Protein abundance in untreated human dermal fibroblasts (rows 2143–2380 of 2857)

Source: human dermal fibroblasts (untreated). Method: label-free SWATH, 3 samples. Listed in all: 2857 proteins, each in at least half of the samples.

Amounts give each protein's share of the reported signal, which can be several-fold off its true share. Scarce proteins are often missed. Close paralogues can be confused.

{"gene_name": "PCBD1", "description": "Pterin-4-alpha-carbinolamine dehydratase", "amount (ppm)": 20}
{"gene_name": "RABGEF1", "description": "Rab5 GDP/GTP exchange factor", "amount (ppm)": 20}
{"gene_name": "OSBPL6", "description": "Oxysterol-binding protein-related protein 6", "amount (ppm)": 20}
{"gene_name": "NID1", "description": "Nidogen-1", "amount (ppm)": 20}
{"gene_name": "FNTA", "description": "Protein farnesyltransferase/geranylgeranyltransferase type-1 subunit alpha", "amount (ppm)": 20}
{"gene_name": "WDR13", "description": "WD repeat-containing protein 13", "amount (ppm)": 20}
{"gene_name": "OGA", "description": "Protein O-GlcNAcase", "amount (ppm)": 20}
{"gene_name": "AAK1", "description": "AP2-associated protein kinase 1", "amount (ppm)": 20}
{"gene_name": "SKIC2", "description": "Superkiller complex protein 2", "amount (ppm)": 20}
{"gene_name": "RAD21", "description": "Double-strand-break repair protein rad21 homolog", "amount (ppm)": 20}
{"gene_name": "RWDD1", "description": "RWD domain-containing protein 1", "amount (ppm)": 20}
{"gene_name": "ATXN2", "description": "Ataxin-2", "amount (ppm)": 20}
{"gene_name": "SH3KBP1", "description": "SH3 domain-containing kinase-binding protein 1", "amount (ppm)": 20}
{"gene_name": "ABCF3", "description": "ATP-binding cassette sub-family F member 3", "amount (ppm)": 20}
{"gene_name": "FAU", "description": "Ubiquitin-like FUBI-ribosomal protein eS30 fusion protein", "amount (ppm)": 20}
{"gene_name": "LSM14A", "description": "Protein LSM14 homolog A", "amount (ppm)": 20}
{"gene_name": "LPCAT2", "description": "Lysophosphatidylcholine acyltransferase 2", "amount (ppm)": 20}
{"gene_name": "SUPT5H", "description": "Transcription elongation factor SPT5", "amount (ppm)": 20}
{"gene_name": "SMAP2", "description": "Stromal membrane-associated protein 2", "amount (ppm)": 20}
{"gene_name": "COPS5", "description": "COP9 signalosome complex subunit 5", "amount (ppm)": 20}
{"gene_name": "MAGED2", "description": "Melanoma-associated antigen D2", "amount (ppm)": 20}
{"gene_name": "NUP133", "description": "Nuclear pore complex protein Nup133", "amount (ppm)": 20}
{"gene_name": "CCDC9", "description": "Coiled-coil domain-containing protein 9", "amount (ppm)": 20}
{"gene_name": "SPTLC2", "description": "Serine palmitoyltransferase 2", "amount (ppm)": 20}
{"gene_name": "SPTB", "description": "Spectrin beta chain, erythrocytic", "amount (ppm)": 20}
{"gene_name": "CDH13", "description": "Cadherin-13", "amount (ppm)": 20}
{"gene_name": "NT5C", "description": "5'(3')-deoxyribonucleotidase, cytosolic type", "amount (ppm)": 19}
{"gene_name": "SRI", "description": "Sorcin", "amount (ppm)": 19}
{"gene_name": "LIMS1", "description": "LIM and senescent cell antigen-like-containing domain protein 1", "amount (ppm)": 19}
{"gene_name": "SMAP1", "description": "Stromal membrane-associated protein 1", "amount (ppm)": 19}
{"gene_name": "MYCBP", "description": "c-Myc-binding protein", "amount (ppm)": 19}
{"gene_name": "ASPSCR1", "description": "Tether containing UBX domain for GLUT4", "amount (ppm)": 19}
{"gene_name": "STRIP1", "description": "Striatin-interacting protein 1", "amount (ppm)": 19}
{"gene_name": "NDUFS7", "description": "NADH dehydrogenase [ubiquinone] iron-sulfur protein 7, mitochondrial", "amount (ppm)": 19}
{"gene_name": "NAXE", "description": "NAD(P)H-hydrate epimerase", "amount (ppm)": 19}
{"gene_name": "BIRC6", "description": "Dual E2 ubiquitin-conjugating enzyme/E3 ubiquitin-protein ligase BIRC6", "amount (ppm)": 19}
{"gene_name": "ARFGAP2", "description": "ADP-ribosylation factor GTPase-activating protein 2", "amount (ppm)": 19}
{"gene_name": "CISD1", "description": "CDGSH iron-sulfur domain-containing protein 1", "amount (ppm)": 19}
{"gene_name": "MVB12A", "description": "Multivesicular body subunit 12A", "amount (ppm)": 19}
{"gene_name": "UQCRH", "description": "Cytochrome b-c1 complex subunit 6, mitochondrial", "amount (ppm)": 19}
{"gene_name": "APP", "description": "Amyloid-beta precursor protein", "amount (ppm)": 19}
{"gene_name": "RPL22L1", "description": "Ribosomal protein eL22-like", "amount (ppm)": 19}
{"gene_name": "NDUFAF2", "description": "NADH dehydrogenase [ubiquinone] 1 alpha subcomplex assembly factor 2", "amount (ppm)": 19}
{"gene_name": "SNAP23", "description": "Synaptosomal-associated protein 23", "amount (ppm)": 19}
{"gene_name": "UFC1", "description": "Ubiquitin-fold modifier-conjugating enzyme 1", "amount (ppm)": 19}
{"gene_name": "LMAN2L", "description": "VIP36-like protein", "amount (ppm)": 19}
{"gene_name": "KDSR", "description": "3-ketodihydrosphingosine reductase", "amount (ppm)": 18}
{"gene_name": "MOV10", "description": "Helicase MOV-10", "amount (ppm)": 18}
{"gene_name": "HMOX1", "description": "Heme oxygenase 1", "amount (ppm)": 18}
{"gene_name": "ACADSB", "description": "Short/branched chain specific acyl-CoA dehydrogenase, mitochondrial", "amount (ppm)": 18}
{"gene_name": "JUP", "description": "Junction plakoglobin", "amount (ppm)": 18}
{"gene_name": "TMEM263", "description": "Transmembrane protein 263", "amount (ppm)": 18}
{"gene_name": "MROH1", "description": "Maestro heat-like repeat-containing protein family member 1", "amount (ppm)": 18}
{"gene_name": "VPS33A", "description": "Vacuolar protein sorting-associated protein 33A", "amount (ppm)": 18}
{"gene_name": "MTBP", "description": "Mdm2-binding protein", "amount (ppm)": 18}
{"gene_name": "RPA3", "description": "Replication protein A 14 kDa subunit", "amount (ppm)": 18}
{"gene_name": "DNPEP", "description": "Aspartyl aminopeptidase", "amount (ppm)": 18}
{"gene_name": "PLEKHA7", "description": "Pleckstrin homology domain-containing family A member 7", "amount (ppm)": 18}
{"gene_name": "SEPTIN8", "description": "Septin-8", "amount (ppm)": 18}
{"gene_name": "TP53I3", "description": "Quinone oxidoreductase PIG3", "amount (ppm)": 18}
{"gene_name": "PIP4K2A", "description": "Phosphatidylinositol 5-phosphate 4-kinase type-2 alpha", "amount (ppm)": 18}
{"gene_name": "CEP112", "description": "Centrosomal protein of 112 kDa", "amount (ppm)": 18}
{"gene_name": "CLCC1", "description": "Chloride channel CLIC-like protein 1", "amount (ppm)": 18}
{"gene_name": "RUSF1", "description": "RUS family member 1", "amount (ppm)": 18}
{"gene_name": "CRTC2", "description": "CREB-regulated transcription coactivator 2", "amount (ppm)": 18}
{"gene_name": "PKN2", "description": "Serine/threonine-protein kinase N2", "amount (ppm)": 18}
{"gene_name": "NFKB1", "description": "Nuclear factor NF-kappa-B p105 subunit", "amount (ppm)": 18}
{"gene_name": "PDXP", "description": "Chronophin", "amount (ppm)": 18}
{"gene_name": "PRG4", "description": "Proteoglycan 4", "amount (ppm)": 18}
{"gene_name": "CNRIP1", "description": "CB1 cannabinoid receptor-interacting protein 1", "amount (ppm)": 18}
{"gene_name": "TIGAR", "description": "Fructose-2,6-bisphosphatase TIGAR", "amount (ppm)": 18}
{"gene_name": "RAB12", "description": "Ras-related protein Rab-12", "amount (ppm)": 18}
{"gene_name": "NOL9", "description": "Polynucleotide 5'-hydroxyl-kinase NOL9", "amount (ppm)": 18}
{"gene_name": "MRPL9", "description": "Large ribosomal subunit protein bL9m", "amount (ppm)": 17}
{"gene_name": "ACP2", "description": "Lysosomal acid phosphatase", "amount (ppm)": 17}
{"gene_name": "RPP30", "description": "Ribonuclease P protein subunit p30", "amount (ppm)": 17}
{"gene_name": "CLEC16A", "description": "Protein CLEC16A", "amount (ppm)": 17}
{"gene_name": "IRS2", "description": "Insulin receptor substrate 2", "amount (ppm)": 17}
{"gene_name": "TOP2A", "description": "DNA topoisomerase 2-alpha", "amount (ppm)": 17}
{"gene_name": "MTOR", "description": "Serine/threonine-protein kinase mTOR", "amount (ppm)": 17}
{"gene_name": "HSPA14", "description": "Heat shock 70 kDa protein 14", "amount (ppm)": 17}
{"gene_name": "MRPL43", "description": "Large ribosomal subunit protein mL43", "amount (ppm)": 17}
{"gene_name": "RINT1", "description": "RAD50-interacting protein 1", "amount (ppm)": 17}
{"gene_name": "BGN", "description": "Biglycan", "amount (ppm)": 17}
{"gene_name": "NDUFS4", "description": "NADH dehydrogenase [ubiquinone] iron-sulfur protein 4, mitochondrial", "amount (ppm)": 17}
{"gene_name": "SERPINE2", "description": "Glia-derived nexin", "amount (ppm)": 17}
{"gene_name": "PABPC4", "description": "Polyadenylate-binding protein 4", "amount (ppm)": 17}
{"gene_name": "RSL1D1", "description": "Ribosomal L1 domain-containing protein 1", "amount (ppm)": 17}
{"gene_name": "CHMP4A", "description": "Charged multivesicular body protein 4a", "amount (ppm)": 17}
{"gene_name": "SCFD2", "description": "Sec1 family domain-containing protein 2", "amount (ppm)": 17}
{"gene_name": "ATP1B1", "description": "Sodium/potassium-transporting ATPase subunit beta-1", "amount (ppm)": 17}
{"gene_name": "MAP2K4", "description": "Dual specificity mitogen-activated protein kinase kinase 4", "amount (ppm)": 17}
{"gene_name": "PSMD14", "description": "26S proteasome non-ATPase regulatory subunit 14", "amount (ppm)": 17}
{"gene_name": "CUL4A", "description": "Cullin-4A", "amount (ppm)": 17}
{"gene_name": "POGLUT3", "description": "Protein O-glucosyltransferase 3", "amount (ppm)": 17}
{"gene_name": "PTCD3", "description": "Small ribosomal subunit protein mS39", "amount (ppm)": 17}
{"gene_name": "MMS19", "description": "MMS19 nucleotide excision repair protein homolog", "amount (ppm)": 17}
{"gene_name": "MSH6", "description": "DNA mismatch repair protein Msh6", "amount (ppm)": 17}
{"gene_name": "TCF25", "description": "Ribosome quality control complex subunit TCF25", "amount (ppm)": 17}
{"gene_name": "GIT2", "description": "ARF GTPase-activating protein GIT2", "amount (ppm)": 17}
{"gene_name": "PPP6C", "description": "Serine/threonine-protein phosphatase 6 catalytic subunit", "amount (ppm)": 17}
{"gene_name": "ABLIM1", "description": "Actin-binding LIM protein 1", "amount (ppm)": 17}
{"gene_name": "CRKL", "description": "Crk-like protein", "amount (ppm)": 17}
{"gene_name": "TMEM11", "description": "Transmembrane protein 11, mitochondrial", "amount (ppm)": 17}
{"gene_name": "NAGLU", "description": "Alpha-N-acetylglucosaminidase", "amount (ppm)": 17}
{"gene_name": "DDX60", "description": "Probable ATP-dependent RNA helicase DDX60", "amount (ppm)": 17}
{"gene_name": "QPCTL", "description": "Glutaminyl-peptide cyclotransferase-like protein", "amount (ppm)": 17}
{"gene_name": "EFL1", "description": "Elongation factor-like GTPase 1", "amount (ppm)": 17}
{"gene_name": "TRNT1", "description": "CCA tRNA nucleotidyltransferase 1, mitochondrial", "amount (ppm)": 17}
{"gene_name": "SMPD1", "description": "Sphingomyelin phosphodiesterase", "amount (ppm)": 16}
{"gene_name": "SEPHS1", "description": "Selenide, water dikinase 1", "amount (ppm)": 16}
{"gene_name": "DIP2B", "description": "Disco-interacting protein 2 homolog B", "amount (ppm)": 16}
{"gene_name": "EIF2B2", "description": "Translation initiation factor eIF2B subunit beta", "amount (ppm)": 16}
{"gene_name": "KDM1A", "description": "Lysine-specific histone demethylase 1A", "amount (ppm)": 16}
{"gene_name": "LRRC57", "description": "Leucine-rich repeat-containing protein 57", "amount (ppm)": 16}
{"gene_name": "RPP38", "description": "Ribonuclease P protein subunit p38", "amount (ppm)": 16}
{"gene_name": "PPP6R1", "description": "Serine/threonine-protein phosphatase 6 regulatory subunit 1", "amount (ppm)": 16}
{"gene_name": "SF3A2", "description": "Splicing factor 3A subunit 2", "amount (ppm)": 16}
{"gene_name": "VAC14", "description": "Protein VAC14 homolog", "amount (ppm)": 16}
{"gene_name": "SHROOM3", "description": "Protein Shroom3", "amount (ppm)": 16}
{"gene_name": "CLASP2", "description": "CLIP-associating protein 2", "amount (ppm)": 16}
{"gene_name": "AP1S2", "description": "AP-1 complex subunit sigma-2", "amount (ppm)": 16}
{"gene_name": "RABGAP1", "description": "Rab GTPase-activating protein 1", "amount (ppm)": 16}
{"gene_name": "PUM1", "description": "Pumilio homolog 1", "amount (ppm)": 16}
{"gene_name": "LRBA", "description": "Lipopolysaccharide-responsive and beige-like anchor protein", "amount (ppm)": 16}
{"gene_name": "POLR2B", "description": "DNA-directed RNA polymerase II subunit RPB2", "amount (ppm)": 16}
{"gene_name": "WIPF1", "description": "WAS/WASL-interacting protein family member 1", "amount (ppm)": 16}
{"gene_name": "ARHGAP21", "description": "Rho GTPase-activating protein 21", "amount (ppm)": 16}
{"gene_name": "CLPP", "description": "ATP-dependent Clp protease proteolytic subunit, mitochondrial", "amount (ppm)": 16}
{"gene_name": "OCRL", "description": "Inositol polyphosphate 5-phosphatase OCRL", "amount (ppm)": 16}
{"gene_name": "DSC2", "description": "Desmocollin-2", "amount (ppm)": 16}
{"gene_name": "ERH", "description": "Enhancer of rudimentary homolog", "amount (ppm)": 16}
{"gene_name": "CSNK1A1", "description": "Casein kinase I isoform alpha", "amount (ppm)": 16}
{"gene_name": "PRPSAP1", "description": "Phosphoribosyl pyrophosphate synthase-associated protein 1", "amount (ppm)": 16}
{"gene_name": "TMEM126A", "description": "Transmembrane protein 126A", "amount (ppm)": 16}
{"gene_name": "USP10", "description": "Ubiquitin carboxyl-terminal hydrolase 10", "amount (ppm)": 16}
{"gene_name": "HSD17B11", "description": "Estradiol 17-beta-dehydrogenase 11", "amount (ppm)": 16}
{"gene_name": "EBNA1BP2", "description": "Probable rRNA-processing protein EBP2", "amount (ppm)": 16}
{"gene_name": "ANKMY2", "description": "Ankyrin repeat and MYND domain-containing protein 2", "amount (ppm)": 16}
{"gene_name": "DENND4C", "description": "DENN domain-containing protein 4C", "amount (ppm)": 16}
{"gene_name": "HAT1", "description": "Histone acetyltransferase type B catalytic subunit", "amount (ppm)": 16}
{"gene_name": "EMC8", "description": "ER membrane protein complex subunit 8", "amount (ppm)": 16}
{"gene_name": "NUMB", "description": "Protein numb homolog", "amount (ppm)": 16}
{"gene_name": "MRPS31", "description": "Small ribosomal subunit protein mS31", "amount (ppm)": 16}
{"gene_name": "TBC1D23", "description": "TBC1 domain family member 23", "amount (ppm)": 16}
{"gene_name": "PTX3", "description": "Pentraxin-related protein PTX3", "amount (ppm)": 16}
{"gene_name": "HEATR5B", "description": "HEAT repeat-containing protein 5B", "amount (ppm)": 16}
{"gene_name": "CCAR1", "description": "Cell division cycle and apoptosis regulator protein 1", "amount (ppm)": 15}
{"gene_name": "CMAS", "description": "N-acylneuraminate cytidylyltransferase", "amount (ppm)": 15}
{"gene_name": "UBA7", "description": "Ubiquitin-like modifier-activating enzyme 7", "amount (ppm)": 15}
{"gene_name": "RBPJ", "description": "Recombining binding protein suppressor of hairless", "amount (ppm)": 15}
{"gene_name": "TANC1", "description": "Protein TANC1", "amount (ppm)": 15}
{"gene_name": "BCAS2", "description": "Pre-mRNA-splicing factor SPF27", "amount (ppm)": 15}
{"gene_name": "TNPO3", "description": "Transportin-3", "amount (ppm)": 15}
{"gene_name": "SLC44A1", "description": "Choline transporter-like protein 1", "amount (ppm)": 15}
{"gene_name": "AASDHPPT", "description": "L-aminoadipate-semialdehyde dehydrogenase-phosphopantetheinyl transferase", "amount (ppm)": 15}
{"gene_name": "GSK3A", "description": "Glycogen synthase kinase-3 alpha", "amount (ppm)": 15}
{"gene_name": "ATP2C1", "description": "Calcium-transporting ATPase type 2C member 1", "amount (ppm)": 15}
{"gene_name": "ELP1", "description": "Elongator complex protein 1", "amount (ppm)": 15}
{"gene_name": "SSU72", "description": "RNA polymerase II subunit A C-terminal domain phosphatase SSU72", "amount (ppm)": 15}
{"gene_name": "NUP43", "description": "Nucleoporin Nup43", "amount (ppm)": 15}
{"gene_name": "LRSAM1", "description": "E3 ubiquitin-protein ligase LRSAM1", "amount (ppm)": 15}
{"gene_name": "WBP11", "description": "WW domain-binding protein 11", "amount (ppm)": 15}
{"gene_name": "TNPO2", "description": "Transportin-2", "amount (ppm)": 15}
{"gene_name": "UBE4A", "description": "Ubiquitin conjugation factor E4 A", "amount (ppm)": 15}
{"gene_name": "SEL1L", "description": "Protein sel-1 homolog 1", "amount (ppm)": 15}
{"gene_name": "CHMP6", "description": "Charged multivesicular body protein 6", "amount (ppm)": 15}
{"gene_name": "RASAL2", "description": "Ras GTPase-activating protein nGAP", "amount (ppm)": 15}
{"gene_name": "PALS2", "description": "Protein PALS2", "amount (ppm)": 15}
{"gene_name": "HDAC1", "description": "Histone deacetylase 1", "amount (ppm)": 15}
{"gene_name": "RBM10", "description": "RNA-binding protein 10", "amount (ppm)": 15}
{"gene_name": "SLC39A14", "description": "Metal cation symporter ZIP14", "amount (ppm)": 15}
{"gene_name": "QNG1", "description": "Queuosine 5'-phosphate N-glycosylase/hydrolase", "amount (ppm)": 15}
{"gene_name": "CLPTM1L", "description": "Lipid scramblase CLPTM1L", "amount (ppm)": 15}
{"gene_name": "NPC1", "description": "NPC intracellular cholesterol transporter 1", "amount (ppm)": 15}
{"gene_name": "NTMT1", "description": "N-terminal Xaa-Pro-Lys N-methyltransferase 1", "amount (ppm)": 15}
{"gene_name": "DDX21", "description": "Nucleolar RNA helicase 2", "amount (ppm)": 15}
{"gene_name": "EXOSC5", "description": "Exosome complex component RRP46", "amount (ppm)": 15}
{"gene_name": "EML3", "description": "Echinoderm microtubule-associated protein-like 3", "amount (ppm)": 15}
{"gene_name": "ATG7", "description": "Ubiquitin-like modifier-activating enzyme ATG7", "amount (ppm)": 15}
{"gene_name": "NOP2", "description": "28S rRNA (cytosine(4447)-C(5))-methyltransferase", "amount (ppm)": 15}
{"gene_name": "DNASE2", "description": "Deoxyribonuclease-2-alpha", "amount (ppm)": 15}
{"gene_name": "GATD3", "description": "Glutamine amidotransferase-like class 1 domain-containing protein 3, mitochondrial", "amount (ppm)": 15}
{"gene_name": "LIG3", "description": "DNA ligase 3", "amount (ppm)": 15}
{"gene_name": "CFDP1", "description": "Craniofacial development protein 1", "amount (ppm)": 15}
{"gene_name": "GPATCH4", "description": "G patch domain-containing protein 4", "amount (ppm)": 15}
{"gene_name": "SART1", "description": "U4/U6.U5 tri-snRNP-associated protein 1", "amount (ppm)": 15}
{"gene_name": "HNRNPA1", "description": "Heterogeneous nuclear ribonucleoprotein A1", "amount (ppm)": 15}
{"gene_name": "HECTD1", "description": "E3 ubiquitin-protein ligase HECTD1", "amount (ppm)": 15}
{"gene_name": "MRPL37", "description": "Large ribosomal subunit protein mL37", "amount (ppm)": 15}
{"gene_name": "SPTBN2", "description": "Spectrin beta chain, non-erythrocytic 2", "amount (ppm)": 15}
{"gene_name": "PES1", "description": "Pescadillo homolog", "amount (ppm)": 15}
{"gene_name": "CPOX", "description": "Oxygen-dependent coproporphyrinogen-III oxidase, mitochondrial", "amount (ppm)": 15}
{"gene_name": "GLUL", "description": "Glutamine synthetase", "amount (ppm)": 14}
{"gene_name": "YTHDF3", "description": "YTH domain-containing family protein 3", "amount (ppm)": 14}
{"gene_name": "TK1", "description": "Thymidine kinase, cytosolic", "amount (ppm)": 14}
{"gene_name": "FADS2", "description": "Acyl-CoA 6-desaturase", "amount (ppm)": 14}
{"gene_name": "FKBP7", "description": "Peptidyl-prolyl cis-trans isomerase FKBP7", "amount (ppm)": 14}
{"gene_name": "ARIH1", "description": "E3 ubiquitin-protein ligase ARIH1", "amount (ppm)": 14}
{"gene_name": "LRP2", "description": "Low-density lipoprotein receptor-related protein 2", "amount (ppm)": 14}
{"gene_name": "METTL13", "description": "eEF1A lysine and N-terminal methyltransferase", "amount (ppm)": 14}
{"gene_name": "STT3B", "description": "Dolichyl-diphosphooligosaccharide--protein glycosyltransferase subunit STT3B", "amount (ppm)": 14}
{"gene_name": "PTGR3", "description": "Prostaglandin reductase 3", "amount (ppm)": 14}
{"gene_name": "STX8", "description": "Syntaxin-8", "amount (ppm)": 14}
{"gene_name": "CDC73", "description": "Parafibromin", "amount (ppm)": 14}
{"gene_name": "AGK", "description": "Acylglycerol kinase, mitochondrial", "amount (ppm)": 14}
{"gene_name": "HIVEP1", "description": "Zinc finger protein 40", "amount (ppm)": 14}
{"gene_name": "PLIN2", "description": "Perilipin-2", "amount (ppm)": 14}
{"gene_name": "SGSH", "description": "N-sulphoglucosamine sulphohydrolase", "amount (ppm)": 14}
{"gene_name": "RDH14", "description": "Retinol dehydrogenase 14", "amount (ppm)": 14}
{"gene_name": "SLC44A2", "description": "Choline transporter-like protein 2", "amount (ppm)": 14}
{"gene_name": "NUDT21", "description": "Cleavage and polyadenylation specificity factor subunit 5", "amount (ppm)": 14}
{"gene_name": "DCUN1D1", "description": "DCN1-like protein 1", "amount (ppm)": 14}
{"gene_name": "MAPK14", "description": "Mitogen-activated protein kinase 14", "amount (ppm)": 14}
{"gene_name": "NUP85", "description": "Nuclear pore complex protein Nup85", "amount (ppm)": 14}
{"gene_name": "GNAI1", "description": "Guanine nucleotide-binding protein G(i) subunit alpha-1", "amount (ppm)": 14}
{"gene_name": "NBAS", "description": "NBAS subunit of NRZ tethering complex", "amount (ppm)": 14}
{"gene_name": "IPO11", "description": "Importin-11", "amount (ppm)": 14}
{"gene_name": "TRIP11", "description": "Thyroid receptor-interacting protein 11", "amount (ppm)": 14}
{"gene_name": "XRN2", "description": "5'-3' exoribonuclease 2", "amount (ppm)": 14}
{"gene_name": "LPCAT1", "description": "Lysophosphatidylcholine acyltransferase 1", "amount (ppm)": 14}
{"gene_name": "RER1", "description": "Protein RER1", "amount (ppm)": 14}
{"gene_name": "FIP1L1", "description": "Pre-mRNA 3'-end-processing factor FIP1", "amount (ppm)": 14}
{"gene_name": "MVD", "description": "Diphosphomevalonate decarboxylase", "amount (ppm)": 14}
{"gene_name": "MTREX", "description": "Exosome RNA helicase MTR4", "amount (ppm)": 14}
{"gene_name": "CDK2", "description": "Cyclin-dependent kinase 2", "amount (ppm)": 14}
{"gene_name": "NAT10", "description": "RNA cytidine acetyltransferase", "amount (ppm)": 14}
{"gene_name": "NUP35", "description": "Nucleoporin NUP35", "amount (ppm)": 14}
{"gene_name": "DNAJA3", "description": "DnaJ homolog subfamily A member 3, mitochondrial", "amount (ppm)": 14}
{"gene_name": "VTI1B", "description": "Vesicle transport through interaction with t-SNAREs homolog 1B", "amount (ppm)": 14}
{"gene_name": "PANK4", "description": "4'-phosphopantetheine phosphatase", "amount (ppm)": 14}
{"gene_name": "TBCE", "description": "Tubulin-specific chaperone E", "amount (ppm)": 14}
{"gene_name": "FNDC3B", "description": "Fibronectin type III domain-containing protein 3B", "amount (ppm)": 14}
{"gene_name": "KIAA2013", "description": "Uncharacterized protein KIAA2013", "amount (ppm)": 14}
{"gene_name": "SLC12A2", "description": "Solute carrier family 12 member 2", "amount (ppm)": 13}
{"gene_name": "AKR1A1", "description": "Aldo-keto reductase family 1 member A1", "amount (ppm)": 13}
{"gene_name": "CD46", "description": "Membrane cofactor protein", "amount (ppm)": 13}
{"gene_name": "LDLR", "description": "Low-density lipoprotein receptor", "amount (ppm)": 13}